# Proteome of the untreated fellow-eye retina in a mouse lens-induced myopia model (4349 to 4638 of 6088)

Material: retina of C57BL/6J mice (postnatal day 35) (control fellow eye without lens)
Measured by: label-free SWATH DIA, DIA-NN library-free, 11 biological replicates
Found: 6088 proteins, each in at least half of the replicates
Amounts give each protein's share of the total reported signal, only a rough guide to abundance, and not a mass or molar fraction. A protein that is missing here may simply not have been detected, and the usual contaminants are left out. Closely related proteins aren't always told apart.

| gene | protein id | description | abundance (ppm) | seen in |
| --- | --- | --- | --- | --- |
| Nemf | Q8CCP0 | Ribosome quality control complex subunit NEMF | 14 | 11/11 |
| Cdr2 | P97817 | Cerebellar degeneration-related protein 2 | 14 | 11/11 |
| Coa6 | Q8BGD8 | Cytochrome c oxidase assembly factor 6 homolog | 14 | 11/11 |
| Mrps30 | Q9D0G0 | Large ribosomal subunit protein mL65 | 14 | 11/11 |
| Pde1c | Q64338 | Dual specificity calcium/calmodulin-dependent 3',5'-cyclic nucleotide phosphodiesterase 1C | 14 | 11/11 |
| Clvs1 | Q9D4C9 | Clavesin-1 | 14 | 11/11 |
| Cic | Q924A2 | Protein capicua homolog | 14 | 11/11 |
| Camlg | P49070 | Guided entry of tail-anchored proteins factor CAMLG | 14 | 11/11 |
| Mettl26 | Q9DCS2 | Methyltransferase-like 26 | 14 | 11/11 |
| Gstt3 | Q99L20 | Glutathione S-transferase theta-3 | 14 | 11/11 |
| Erbin | Q80TH2 | Erbin | 14 | 11/11 |
| Clic6 | Q8BHB9 | Chloride intracellular channel protein 6 | 14 | 11/11 |
| Alkbh6 | Q8K2U2 | Probable RNA/DNA demethylase ALKBH6 | 14 | 11/11 |
| Palld | Q9ET54 | Palladin | 14 | 11/11 |
| Taf6 | Q62311 | Transcription initiation factor TFIID subunit 6 | 14 | 11/11 |
| Prkrip1 | Q9CWV6 | PRKR-interacting protein 1 | 14 | 11/11 |
| Crtc1 | Q68ED7 | CREB-regulated transcription coactivator 1 | 14 | 11/11 |
| Tbc1d15 | Q9CXF4 | TBC1 domain family member 15 | 14 | 11/11 |
| Mark2 | Q05512 | Serine/threonine-protein kinase MARK2 | 14 | 11/11 |
| Akt1s1 | Q9D1F4 | Proline-rich AKT1 substrate 1 | 14 | 11/11 |
| Txlna | Q6PAM1 | Alpha-taxilin | 14 | 11/11 |
| Vps72 | Q62481 | Vacuolar protein sorting-associated protein 72 homolog | 14 | 11/11 |
| Mfn1 | Q811U4 | Mitofusin-1 | 14 | 11/11 |
| Abca5 | Q8K448 | Cholesterol transporter ABCA5 | 14 | 11/11 |
| Mrps7 | Q80X85 | Small ribosomal subunit protein uS7m | 14 | 11/11 |
| Cldnd1 | Q9CQX5 | Claudin domain-containing protein 1 | 14 | 11/11 |
| Plcb3 | P51432 | 1-phosphatidylinositol 4,5-bisphosphate phosphodiesterase beta-3 | 14 | 11/11 |
| Timm21 | Q8CCM6 | Mitochondrial import inner membrane translocase subunit Tim21 | 14 | 11/11 |
| Elf2 | Q9JHC9 | ETS-related transcription factor Elf-2 | 14 | 11/11 |
| Tmem94 | Q7TSH8 | Transmembrane protein 94 | 14 | 11/11 |
| Entpd3 | Q8BFW6 | Ectonucleoside triphosphate diphosphohydrolase 3 | 14 | 11/11 |
| Traf3 | Q60803 | TNF receptor-associated factor 3 | 14 | 11/11 |
| Nacc1 | Q7TSZ8 | Nucleus accumbens-associated protein 1 | 14 | 11/11 |
| Apoa1 | Q00623 | Apolipoprotein A-I | 14 | 11/11 |
| Tab1 | Q8CF89 | TGF-beta-activated kinase 1 and MAP3K7-binding protein 1 | 14 | 11/11 |
| Dnajc2 | P54103 | DnaJ homolog subfamily C member 2 | 14 | 11/11 |
| Trp53i11 | Q4QQM4 | Tumor protein p53-inducible protein 11 | 14 | 11/11 |
| Ranbp6 | Q8BIV3 | Ran-binding protein 6 | 14 | 11/11 |
| Zpr1 | Q62384 | Zinc finger protein ZPR1 | 14 | 11/11 |
| Crb2 | Q80YA8 | Protein crumbs homolog 2 | 14 | 11/11 |
| Tasor | Q69ZR9 | Protein TASOR | 14 | 11/11 |
| Renbp | P82343 | N-acylglucosamine 2-epimerase | 14 | 11/11 |
| Mindy2 | Q6PDI6 | Ubiquitin carboxyl-terminal hydrolase MINDY-2 | 14 | 11/11 |
| Cnnm2 | Q3TWN3 | Metal transporter CNNM2 | 14 | 11/11 |
| Cbx6 | Q9DBY5 | Chromobox protein homolog 6 | 14 | 11/11 |
| Cnnm1 | Q0GA42 | Metal transporter CNNM1 | 14 | 11/11 |
| Ehd2 | Q8BH64 | EH domain-containing protein 2 | 14 | 11/11 |
| Patz1 | Q5NBY9 | POZ (BTB) and AT hook-containing zinc finger 1 | 14 | 11/11 |
| Grm1 | P97772 | Metabotropic glutamate receptor 1 | 14 | 11/11 |
| Itga3 | Q62470 | Integrin alpha-3 | 14 | 11/11 |
| Commd5 | Q8R395 | COMM domain-containing protein 5 | 14 | 11/11 |
| Mocs3 | A2BDX3 | Adenylyltransferase and sulfurtransferase MOCS3 | 14 | 11/11 |
| Elp5 | Q99L85 | Elongator complex protein 5 | 14 | 11/11 |
| Mrpl13 | Q9D1P0 | Large ribosomal subunit protein uL13m | 14 | 11/11 |
| Aldh16a1 | Q571I9 | Aldehyde dehydrogenase family 16 member A1 | 14 | 11/11 |
| Nsmce3 | Q9CPR8 | Non-structural maintenance of chromosomes element 3 homolog | 14 | 11/11 |
| Nckipsd | Q9ESJ4 | NCK-interacting protein with SH3 domain | 14 | 11/11 |
| Flywch1 | Q8CI03 | FLYWCH-type zinc finger-containing protein 1 | 14 | 11/11 |
| Ankle2 | Q6P1H6 | Ankyrin repeat and LEM domain-containing protein 2 | 14 | 11/11 |
| Yme1l1 | O88967 | ATP-dependent zinc metalloprotease YME1L1 | 14 | 11/11 |
| Unc13a | Q4KUS2 | Protein unc-13 homolog A | 14 | 11/11 |
| Ap4e1 | Q80V94 | AP-4 complex subunit epsilon-1 | 14 | 11/11 |
| Gpc1 | Q9QZF2 | Glypican-1 | 14 | 11/11 |
| Six3 | Q62233 | Homeobox protein SIX3 | 14 | 10/11 |
| Jup | Q02257 | Junction plakoglobin | 14 | 11/11 |
| Rrp12 | Q6P5B0 | RRP12-like protein | 14 | 11/11 |
| Ints4 | Q8CIM8 | Integrator complex subunit 4 | 14 | 11/11 |
| Ppm1d | Q9QZ67 | Protein phosphatase 1D | 14 | 11/11 |
| Mapk8ip3 | Q9ESN9 | C-Jun-amino-terminal kinase-interacting protein 3 | 14 | 11/11 |
| Rmc1 | Q8VC42 | Regulator of MON1-CCZ1 complex | 14 | 11/11 |
| Bnip2 | O54940 | BCL2/adenovirus E1B 19 kDa protein-interacting protein 2 | 14 | 11/11 |
| Bcl7b | Q921K9 | B-cell CLL/lymphoma 7 protein family member B | 14 | 11/11 |
| Eogt | Q8BYW9 | EGF domain-specific O-linked N-acetylglucosamine transferase | 14 | 11/11 |
| Ctsa | P16675 | Lysosomal protective protein | 14 | 11/11 |
| Ogfrl1 | Q8VE52 | Opioid growth factor receptor-like protein 1 | 14 | 11/11 |
| Pgs1 | Q8BHF7 | CDP-diacylglycerol--glycerol-3-phosphate 3-phosphatidyltransferase, mitochondrial | 14 | 11/11 |
| Lca5 | Q80ST9 | Lebercilin | 14 | 11/11 |
| Gnpnat1 | Q9JK38 | Glucosamine 6-phosphate N-acetyltransferase | 14 | 11/11 |
| Mboat2 | Q8R3I2 | Membrane-bound glycerophospholipid O-acyltransferase 2 | 14 | 11/11 |
| Rfc3 | Q8R323 | Replication factor C subunit 3 | 14 | 11/11 |
| Poc1a | Q8JZX3 | POC1 centriolar protein homolog A | 14 | 11/11 |
| Fads1 | Q920L1 | Acyl-CoA (8-3)-desaturase | 14 | 11/11 |
| Rrm1 | P07742 | Ribonucleoside-diphosphate reductase large subunit | 14 | 11/11 |
| Anks1b | Q8BIZ1 | Ankyrin repeat and sterile alpha motif domain-containing protein 1B | 14 | 11/11 |
| Tatdn1 | Q6P8M1 | Deoxyribonuclease TATDN1 | 14 | 11/11 |
| Ubl7 | Q91W67 | Ubiquitin-like protein 7 | 14 | 11/11 |
| Phyh | O35386 | Phytanoyl-CoA dioxygenase, peroxisomal | 14 | 11/11 |
| Dnajc27 | Q8CFP6 | DnaJ homolog subfamily C member 27 | 14 | 11/11 |
| Sun1 | Q9D666 | SUN domain-containing protein 1 | 14 | 11/11 |
| Galnt1 | O08912 | Polypeptide N-acetylgalactosaminyltransferase 1 | 14 | 11/11 |
| Tmed1 | Q3V009 | Transmembrane emp24 domain-containing protein 1 | 14 | 11/11 |
| Lss | Q8BLN5 | Lanosterol synthase | 14 | 11/11 |
| Rab3b | Q9CZT8 | Ras-related protein Rab-3B | 14 | 11/11 |
| Brf1 | Q8CFK2 | Transcription factor IIIB 90 kDa subunit | 14 | 11/11 |
| L3hypdh | Q9CXA2 | Trans-L-3-hydroxyproline dehydratase | 14 | 11/11 |
| Erh | P84089 | Enhancer of rudimentary homolog | 14 | 11/11 |
| Brd4 | Q9ESU6 | Bromodomain-containing protein 4 | 13 | 11/11 |
| Rngtt | O55236 | mRNA-capping enzyme | 13 | 11/11 |
| Scaf1 | Q5U4C3 | Splicing factor, arginine/serine-rich 19 | 13 | 11/11 |
| Pip4p2 | Q9CZX7 | Type 2 phosphatidylinositol 4,5-bisphosphate 4-phosphatase | 13 | 11/11 |
| Shfl | Q8CAK3 | Shiftless antiviral inhibitor of ribosomal frameshifting protein homolog | 13 | 8/11 |
| Mrs2 | Q5NCE8 | Magnesium transporter MRS2 homolog, mitochondrial | 13 | 11/11 |
| Ddx55 | Q6ZPL9 | ATP-dependent RNA helicase DDX55 | 13 | 11/11 |
| Wars2 | Q9CYK1 | Tryptophan--tRNA ligase, mitochondrial | 13 | 11/11 |
| Adgrl1 | Q80TR1 | Adhesion G protein-coupled receptor L1 | 13 | 11/11 |
| Znf385b | Q8BXJ8 | Zinc finger protein 385B | 13 | 11/11 |
| Rpa3 | Q9CQ71 | Replication protein A 14 kDa subunit | 13 | 11/11 |
| Ndufaf7 | Q9CWG8 | Protein arginine methyltransferase NDUFAF7, mitochondrial | 13 | 11/11 |
| Shprh | Q7TPQ3 | E3 ubiquitin-protein ligase SHPRH | 13 | 11/11 |
| Dzank1 | Q8C008 | Double zinc ribbon and ankyrin repeat-containing protein 1 | 13 | 11/11 |
| Mterf2 | Q8BKY8 | Transcription termination factor 2, mitochondrial | 13 | 11/11 |
| Smpd1 | Q04519 | Sphingomyelin phosphodiesterase | 13 | 11/11 |
| Wnk1 | P83741 | Serine/threonine-protein kinase WNK1 | 13 | 11/11 |
| Vps26c | O35075 | Vacuolar protein sorting-associated protein 26C | 13 | 11/11 |
| Fyn | P39688 | Tyrosine-protein kinase Fyn | 13 | 11/11 |
| Mepce | Q8K3A9 | 7SK snRNA methylphosphate capping enzyme | 13 | 11/11 |
| Mrpl2 | Q9D773 | Large ribosomal subunit protein uL2m | 13 | 11/11 |
| Rpp40 | Q8R1F9 | Ribonuclease P protein subunit p40 | 13 | 11/11 |
| Jmjd7 | P0C872 | Bifunctional peptidase and (3S)-lysyl hydroxylase Jmjd7 | 13 | 11/11 |
| Tma16 | Q9CR02 | Translation machinery-associated protein 16 | 13 | 11/11 |
| Elp6 | Q8BK75 | Elongator complex protein 6 | 13 | 11/11 |
| Ppp1r12c | Q3UMT1 | Protein phosphatase 1 regulatory subunit 12C | 13 | 11/11 |
| Dars2 | Q8BIP0 | Aspartate--tRNA ligase, mitochondrial | 13 | 11/11 |
| Zmat2 | Q9CPW7 | Zinc finger matrin-type protein 2 | 13 | 11/11 |
| Kin | Q8K339 | DNA/RNA-binding protein KIN17 | 13 | 11/11 |
| Lpin1 | Q91ZP3 | Phosphatidate phosphatase LPIN1 | 13 | 11/11 |
| Mrpl16 | Q99N93 | Large ribosomal subunit protein uL16m | 13 | 11/11 |
| Mug1 | P28665 | Murinoglobulin-1 | 13 | 11/11 |
| Tmem168 | Q91VX9 | Transmembrane protein 168 | 13 | 11/11 |
| Cbl | P22682 | E3 ubiquitin-protein ligase CBL | 13 | 11/11 |
| Myl9 | Q9CQ19 | Myosin regulatory light polypeptide 9 | 13 | 11/11 |
| Cdh11 | P55288 | Cadherin-11 | 13 | 11/11 |
| Q6PIU9 | Q6PIU9 | Uncharacterized protein FLJ45252 homolog | 13 | 11/11 |
| Nherf2 | Q9JHL1 | Na(+)/H(+) exchange regulatory cofactor NHE-RF2 | 13 | 11/11 |
| Ino80 | Q6ZPV2 | Chromatin-remodeling ATPase INO80 | 13 | 11/11 |
| Cmbl | Q8R1G2 | Carboxymethylenebutenolidase homolog | 13 | 11/11 |
| Prrc2b | Q7TPM1 | Protein PRRC2B | 13 | 11/11 |
| Atg2b | Q80XK6 | Autophagy-related protein 2 homolog B | 13 | 11/11 |
| Armcx3 | Q8BHS6 | Armadillo repeat-containing X-linked protein 3 | 13 | 11/11 |
| Kcnj3 | P63250 | G protein-activated inward rectifier potassium channel 1 | 13 | 11/11 |
| Syt7 | Q9R0N7 | Synaptotagmin-7 | 13 | 11/11 |
| Slc41a3 | Q921R8 | Solute carrier family 41 member 3 | 13 | 11/11 |
| Dpf2 | Q61103 | Zinc finger protein ubi-d4 | 13 | 11/11 |
| Gcc2 | Q8CHG3 | GRIP and coiled-coil domain-containing protein 2 | 13 | 11/11 |
| Snx4 | Q91YJ2 | Sorting nexin-4 | 13 | 11/11 |
| Pde8a | O88502 | High affinity cAMP-specific and IBMX-insensitive 3',5'-cyclic phosphodiesterase 8A | 13 | 11/11 |
| Pik3r1 | P26450 | Phosphatidylinositol 3-kinase regulatory subunit alpha | 13 | 11/11 |
| Slc25a29 | Q8BL03 | Mitochondrial basic amino acids transporter | 13 | 11/11 |
| Slc1a1 | P51906 | Excitatory amino acid transporter 3 | 13 | 11/11 |
| Dcun1d4 | Q8CCA0 | DCN1-like protein 4 | 13 | 11/11 |
| Heatr3 | Q8BQM4 | HEAT repeat-containing protein 3 | 13 | 11/11 |
| Grik1 | Q60934 | Glutamate receptor ionotropic, kainate 1 | 13 | 11/11 |
| Inf2 | Q0GNC1 | Inverted formin-2 | 13 | 11/11 |
| Fam107b | Q3TGF2 | Protein FAM107B | 13 | 11/11 |
| Tceal1 | Q921P9 | Transcription elongation factor A protein-like 1 | 13 | 11/11 |
| Dhps | Q3TXU5 | Deoxyhypusine synthase | 13 | 11/11 |
| Ccdc186 | Q8C9S4 | Coiled-coil domain-containing protein 186 | 13 | 11/11 |
| Radil | Q69Z89 | Ras-associating and dilute domain-containing protein | 13 | 11/11 |
| Ythdf1 | P59326 | YTH domain-containing family protein 1 | 13 | 11/11 |
| Znfx1 | Q8R151 | NFX1-type zinc finger-containing protein 1 | 13 | 11/11 |
| Rras2 | P62071 | Ras-related protein R-Ras2 | 13 | 11/11 |
| Casp6 | O08738 | Caspase-6 | 13 | 11/11 |
| Glrx5 | Q80Y14 | Glutaredoxin-related protein 5, mitochondrial | 13 | 11/11 |
| Stam2 | O88811 | Signal transducing adapter molecule 2 | 13 | 11/11 |
| Prkcz | Q02956 | Protein kinase C zeta type | 13 | 11/11 |
| Wdr45 | Q91VM3 | WD repeat domain phosphoinositide-interacting protein 4 | 13 | 11/11 |
| Usp48 | Q3V0C5 | Ubiquitin carboxyl-terminal hydrolase 48 | 13 | 11/11 |
| Rgs7bp | Q8BQP9 | Regulator of G-protein signaling 7-binding protein | 13 | 11/11 |
| Foxk2 | Q3UCQ1 | Forkhead box protein K2 | 13 | 11/11 |
| Abcg4 | Q91WA9 | ATP-binding cassette subfamily G member 4 | 13 | 11/11 |
| Trmt2a | Q8BNV1 | tRNA (uracil-5-)-methyltransferase homolog A | 13 | 11/11 |
| Sorl1 | O88307 | Sortilin-related receptor | 13 | 11/11 |
| Tbc1d22a | Q8R5A6 | TBC1 domain family member 22A | 13 | 11/11 |
| Nme7 | Q9QXL8 | Nucleoside diphosphate kinase homolog 7 | 13 | 11/11 |
| Hif1an | Q8BLR9 | Hypoxia-inducible factor 1-alpha inhibitor | 13 | 11/11 |
| Scn2b | Q56A07 | Sodium channel regulatory subunit beta-2 | 13 | 11/11 |
| Ccnt1 | Q9QWV9 | Cyclin-T1 | 13 | 11/11 |
| Scnm1 | Q8K136 | Sodium channel modifier 1 | 13 | 11/11 |
| Ints12 | Q9D168 | Integrator complex subunit 12 | 13 | 11/11 |
| Polr3f | Q921X6 | DNA-directed RNA polymerase III subunit RPC6 | 13 | 11/11 |
| Bckdk | O55028 | Branched-chain alpha-ketoacid dehydrogenase kinase | 13 | 11/11 |
| Mrps35 | Q8BJZ4 | Small ribosomal subunit protein mS35 | 13 | 11/11 |
| Tanc2 | A2A690 | Protein TANC2 | 13 | 11/11 |
| Thsd7b | Q6P4U0 | Thrombospondin type-1 domain-containing protein 7B | 13 | 11/11 |
| Znf593 | Q9DB42 | Zinc finger protein 593 | 13 | 11/11 |
| Sestd1 | Q80UK0 | SEC14 domain and spectrin repeat-containing protein 1 | 13 | 11/11 |
| Sfrp1 | Q8C4U3 | Secreted frizzled-related protein 1 | 13 | 11/11 |
| Zswim8 | Q3UHH1 | Zinc finger SWIM domain-containing protein 8 | 13 | 11/11 |
| Ttc9c | Q810A3 | Tetratricopeptide repeat protein 9C | 13 | 11/11 |
| Abhd17b | Q7M759 | Alpha/beta hydrolase domain-containing protein 17B | 13 | 11/11 |
| Lonp2 | Q9DBN5 | Lon protease homolog 2, peroxisomal | 13 | 11/11 |
| Nenf | Q9CQ45 | Neudesin | 13 | 11/11 |
| Aktip | Q64362 | AKT-interacting protein | 13 | 11/11 |
| Wdr41 | Q3UDP0 | WD repeat-containing protein 41 | 13 | 11/11 |
| Nrde2 | Q80XC6 | Nuclear exosome regulator NRDE2 | 13 | 11/11 |
| Myo1e | E9Q634 | Unconventional myosin-Ie | 13 | 7/11 |
| Il33 | Q8BVZ5 | Interleukin-33 | 13 | 11/11 |
| Fam3a | Q9D8T0 | Protein FAM3A | 13 | 11/11 |
| Slco1a4 | Q9EP96 | Solute carrier organic anion transporter family member 1A4 | 13 | 11/11 |
| Arhgap24 | Q8C4V1 | Rho GTPase-activating protein 24 | 13 | 11/11 |
| Elac1 | Q8VEB6 | Zinc phosphodiesterase ELAC protein 1 | 13 | 11/11 |
| Kirrel1 | Q80W68 | Kin of IRRE-like protein 1 | 13 | 11/11 |
| Exosc3 | Q7TQK4 | Exosome complex component RRP40 | 13 | 11/11 |
| Bloc1s4 | Q8VED2 | Biogenesis of lysosome-related organelles complex 1 subunit 4 | 13 | 11/11 |
| Fhip1a | Q505K2 | FHF complex subunit HOOK-interacting protein 1A | 13 | 10/11 |
| Pnkd | Q69ZP3 | Probable thioesterase PNKD | 13 | 11/11 |
| Znf800 | Q0VEE6 | Zinc finger protein 800 | 13 | 11/11 |
| Parg | O88622 | Poly(ADP-ribose) glycohydrolase | 13 | 11/11 |
| Map4k3 | Q99JP0 | Mitogen-activated protein kinase kinase kinase kinase 3 | 13 | 11/11 |
| Chd8 | Q09XV5 | Chromodomain-helicase-DNA-binding protein 8 | 13 | 11/11 |
| Cyp20a1 | Q8BKE6 | Cytochrome P450 20A1 | 13 | 11/11 |
| Csdc2 | Q91YQ3 | Cold shock domain-containing protein C2 | 13 | 11/11 |
| Taf7 | Q9R1C0 | Transcription initiation factor TFIID subunit 7 | 13 | 11/11 |
| Cacng4 | Q9JJV4 | Voltage-dependent calcium channel gamma-4 subunit | 13 | 11/11 |
| Apba1 | B2RUJ5 | Amyloid-beta A4 precursor protein-binding family A member 1 | 13 | 11/11 |
| Tubgcp2 | Q921G8 | Gamma-tubulin complex component 2 | 13 | 11/11 |
| Txn2 | P97493 | Thioredoxin, mitochondrial | 13 | 11/11 |
| Arl15 | Q8BGR6 | ADP-ribosylation factor-like protein 15 | 13 | 11/11 |
| Mrps21 | P58059 | Small ribosomal subunit protein bS21m | 13 | 11/11 |
| Utp23 | Q9CX11 | rRNA-processing protein UTP23 homolog | 13 | 11/11 |
| Nr3c1 | P06537 | Glucocorticoid receptor | 13 | 11/11 |
| Atf7ip | Q7TT18 | Activating transcription factor 7-interacting protein 1 | 13 | 11/11 |
| Rnf31 | Q924T7 | E3 ubiquitin-protein ligase RNF31 | 13 | 11/11 |
| Tmem231 | Q3U284 | Transmembrane protein 231 | 13 | 11/11 |
| Ccdc85c | E9Q6B2 | Coiled-coil domain-containing protein 85C | 13 | 11/11 |
| Pgam2 | O70250 | Phosphoglycerate mutase 2 | 13 | 11/11 |
| Hmga2 | P52927 | High mobility group protein HMGI-C | 13 | 11/11 |
| Bfsp2 | Q6NVD9 | Phakinin | 13 | 11/11 |
| Pnpla6 | Q3TRM4 | Patatin-like phospholipase domain-containing protein 6 | 13 | 11/11 |
| Tmcc1 | Q69ZZ6 | Transmembrane and coiled-coil domains protein 1 | 13 | 11/11 |
| Zbtb20 | Q8K0L9 | Zinc finger and BTB domain-containing protein 20 | 13 | 11/11 |
| Bag2 | Q91YN9 | BAG family molecular chaperone regulator 2 | 13 | 11/11 |
| Tacc2 | Q9JJG0 | Transforming acidic coiled-coil-containing protein 2 | 13 | 11/11 |
| Custos | Q3UY34 | Protein CUSTOS | 13 | 11/11 |
| Camta1 | A2A891 | Calmodulin-binding transcription activator 1 | 13 | 11/11 |
| Ubr7 | Q8BU04 | Putative E3 ubiquitin-protein ligase UBR7 | 13 | 11/11 |
| Naaa | Q9D7V9 | N-acylethanolamine-hydrolyzing acid amidase | 13 | 11/11 |
| Zmym4 | A2A791 | Zinc finger MYM-type protein 4 | 13 | 11/11 |
| Arfgef3 | Q3UGY8 | Brefeldin A-inhibited guanine nucleotide-exchange protein 3 | 13 | 11/11 |
| Xrn1 | P97789 | 5'-3' exoribonuclease 1 | 13 | 11/11 |
| Zmynd11 | Q8R5C8 | Zinc finger MYND domain-containing protein 11 | 13 | 11/11 |
| Castor2 | Q8CAB8 | Cytosolic arginine sensor for mTORC1 subunit 2 | 13 | 11/11 |
| Klhdc8b | Q9D2D9 | Kelch domain-containing protein 8B | 13 | 11/11 |
| Usp16 | Q99LG0 | Ubiquitin carboxyl-terminal hydrolase 16 | 13 | 11/11 |
| Mrps26 | Q80ZS3 | Small ribosomal subunit protein mS26 | 13 | 11/11 |
| Pias1 | O88907 | E3 SUMO-protein ligase PIAS1 | 13 | 11/11 |
| Xiap | Q60989 | E3 ubiquitin-protein ligase XIAP | 13 | 11/11 |
| Fbxw11 | Q5SRY7 | F-box/WD repeat-containing protein 11 | 13 | 11/11 |
| Hemk2 | Q6SKR2 | Methyltransferase HEMK2 | 13 | 11/11 |
| Slc12a9 | Q99MR3 | Solute carrier family 12 member 9 | 13 | 11/11 |
| Wwc2 | Q6NXJ0 | Protein WWC2 | 13 | 11/11 |
| Prpf18 | Q8BM39 | Pre-mRNA-splicing factor 18 | 12 | 11/11 |
| Cux1 | P53564 | Homeobox protein cut-like 1 | 12 | 11/11 |
| Necab1 | Q8BG18 | N-terminal EF-hand calcium-binding protein 1 | 12 | 11/11 |
| Asic2 | Q925H0 | Acid-sensing ion channel 2 | 12 | 11/11 |
| Abtb3 | Q6GQW0 | Ankyrin repeat- and BTB/POZ domain-containing protein 3 | 12 | 11/11 |
| Parva | Q9EPC1 | Alpha-parvin | 12 | 11/11 |
| Dxo | O70348 | Decapping and exoribonuclease protein | 12 | 11/11 |
| Cryzl2 | Q3UNZ8 | Quinone oxidoreductase-like protein 2 | 12 | 11/11 |
| Ccsap | Q8QZT2 | Centriole, cilia and spindle-associated protein | 12 | 11/11 |
| Mrps11 | Q9DCA2 | Small ribosomal subunit protein uS11m | 12 | 11/11 |
| Cfap418 | Q3UJP5 | Cilia- and flagella-associated protein 418 | 12 | 11/11 |
| Aars2 | Q14CH7 | Alanine--tRNA ligase, mitochondrial | 12 | 11/11 |
| Cdk18 | Q04899 | Cyclin-dependent kinase 18 | 12 | 11/11 |
| Sepsecs | Q6P6M7 | O-phosphoseryl-tRNA(Sec) selenium transferase | 12 | 11/11 |
| Ttc21b | Q0HA38 | Tetratricopeptide repeat protein 21B | 12 | 11/11 |
| Khdc4 | Q3TCX3 | KH homology domain-containing protein 4 | 12 | 11/11 |
| Lrit2 | Q6PFC5 | Leucine-rich repeat, immunoglobulin-like domain and transmembrane domain-containing protein 2 | 12 | 11/11 |
| Ptprg | Q05909 | Receptor-type tyrosine-protein phosphatase gamma | 12 | 11/11 |
| Commd1 | Q8K4M5 | COMM domain-containing protein 1 | 12 | 11/11 |
| Ttc5 | Q99LG4 | Tetratricopeptide repeat protein 5 | 12 | 11/11 |
| Numb | Q9QZS3 | Protein numb homolog | 12 | 11/11 |
| Bnip3l | Q9Z2F7 | BCL2/adenovirus E1B 19 kDa protein-interacting protein 3-like | 12 | 11/11 |
| Slc24a3 | Q99PD7 | Sodium/potassium/calcium exchanger 3 | 12 | 11/11 |
| Mrpl39 | Q9JKF7 | Large ribosomal subunit protein mL39 | 12 | 11/11 |
| Frmd4a | Q8BIE6 | FERM domain-containing protein 4A | 12 | 11/11 |
| Arrb2 | Q91YI4 | Beta-arrestin-2 | 12 | 11/11 |
| Rab27a | Q9ERI2 | Ras-related protein Rab-27A | 12 | 11/11 |
| Mip | P51180 | Lens fiber major intrinsic protein | 12 | 7/11 |
| Tm9sf1 | Q9DBU0 | Transmembrane 9 superfamily member 1 | 12 | 11/11 |
| Ankrd13a | Q80UP5 | Ankyrin repeat domain-containing protein 13A | 12 | 11/11 |
| Ndel1 | Q9ERR1 | Nuclear distribution protein nudE-like 1 | 12 | 11/11 |
| Ahdc1 | Q6PAL7 | Transcription factor Gibbin | 12 | 11/11 |
| Rap2b | P61226 | Ras-related protein Rap-2b | 12 | 11/11 |
| Tyw5 | A2RSX7 | tRNA wybutosine-synthesizing protein 5 | 12 | 11/11 |
| Mrpl18 | Q9CQL5 | Large ribosomal subunit protein uL18m | 12 | 11/11 |
| Nucks1 | Q80XU3 | Nuclear ubiquitous casein and cyclin-dependent kinase substrate 1 | 12 | 11/11 |
| Cyth3 | O08967 | Cytohesin-3 | 12 | 11/11 |
| Stxbp5l | Q5DQR4 | Syntaxin-binding protein 5-like | 12 | 11/11 |
| Asb13 | Q8VBX0 | Ankyrin repeat and SOCS box protein 13 | 12 | 11/11 |